== Mecom Histone-lysine N-methyltransferase MECOM, Mus musculus [P14404] ==

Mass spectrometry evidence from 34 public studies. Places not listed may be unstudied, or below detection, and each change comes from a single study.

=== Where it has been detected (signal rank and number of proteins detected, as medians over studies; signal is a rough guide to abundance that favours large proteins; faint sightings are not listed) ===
muscle-tendon junction  no. 270 of 3400 (1 study)
tendon  no. 830 of 3600 (1 study)
colon epithelium (Mus musculus with Citrobacter rodentium)  no. 2000 of 6300 (1 study)
intestinal crypts  no. 1600 of 4100 (1 study)
pancreatic epithelial cells  no. 2100 of 5400 (1 study)
bEnd.3 cells  no. 2500 of 5300 (2 studies, 2400 to 2500)
embryonic fibroblasts  no. 3300 of 6800 (7 studies, 1600 to 5200)
kidney glomerulus  no. 3800 of 8800 (1 study)
colon epithelial cells  no. 3400 of 7300 (2 studies, 3400 to 3500)
glomeruli  no. 4200 of 9700 (1 study)
gastric epithelial cells  no. 2900 of 4400 (1 study)
Ba/F3 cells  no. 3100 of 4900 (1 study)
stomach  no. 4100 of 7400 (2 studies, 4000 to 4200)
lung  no. 5200 of 9700 (1 study)
cardiac outflow tract  no. 4200 of 6200 (1 study)
hepatoma cells  no. 5200 of 8600 (1 study)
pancreatic cancer cells  no. 4800 of 7100 (1 study)
large intestine  no. 4900 of 7300 (1 study)
intestinal epithelial cells  no. 5000 of 7300 (1 study)

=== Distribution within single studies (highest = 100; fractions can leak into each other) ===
skeletal muscle 100, muscle-tendon junction 89, tendon 16

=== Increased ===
wild-type Citrobacter rodentium infection vs uninfected, in intestinal epithelial cells isolated from the colon of mice: 1.7-fold (n=2)
Ndufs4 knockout vs non-targeting control, in allograft tumors of mouse melanoma cells grown in C57BL/6 mice: 1.5-fold (n=4)

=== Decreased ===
C. rodentium-attached vs non-attached cells, wild-type infection at 6 dpi, in EpCAM+ colonic epithelial cells sorted from distal colon of C57BL/6 mice: 1.5-fold (n=3)
Elp3 knockout vs control, both with 50 nM rapamycin, in mouse EPP2 pancreatic cancer cells with doxycycline-induced Cas9: quantified only in control rapamycin (n=5)
4 weeks vs 1 week of age, in kidney of C57BL/6J mice: 2.2-fold (n=10)

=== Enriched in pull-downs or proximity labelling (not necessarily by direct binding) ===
BirA*-LSD1 pull-down vs BirA*-NLS, retinoic acid for 66 h, in streptavidin pull-downs from mouse embryonic stem cells stably expressing BirA* fusion proteins: quantified only in LSD1 66 h (n=4)
MCM2-TurboID pull-down vs control, in streptavidin pull-downs of biotinylated proteins from S-phase synchronized mouse NIH3T3 cells: quantified only in MCM2 (n=2)
POLE3-TurboID pull-down vs control, in streptavidin pull-downs of biotinylated proteins from S-phase synchronized mouse NIH3T3 cells: quantified only in POLE3 (n=2)
POLE4-TurboID pull-down vs control, in streptavidin pull-downs of biotinylated proteins from S-phase synchronized mouse NIH3T3 cells: quantified only in POLE4 (n=2)

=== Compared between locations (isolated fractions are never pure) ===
tendon vs central muscle, in soleus muscle of mice, dissected into parts: 5.8-fold lower (n=4)
tendon vs muscle-tendon junction, in soleus muscle of mice, dissected into parts: 5.9-fold lower (n=4)

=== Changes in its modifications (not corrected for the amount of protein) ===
S1041 phosphorylation (P14404): day 3 vs day 1 after plating, Erk1 R84H, in mouse NIH3T3 cell clones stably expressing human Erk1: 2.4-fold lower (n=3)
S728 phosphorylation (P14404): HBSS starvation (1 h) vs fed DMEM, in ULK1-re-expressing cells, in ULK1/ULK2 double knockout mouse embryonic fibroblasts: 2.1-fold lower (n=5)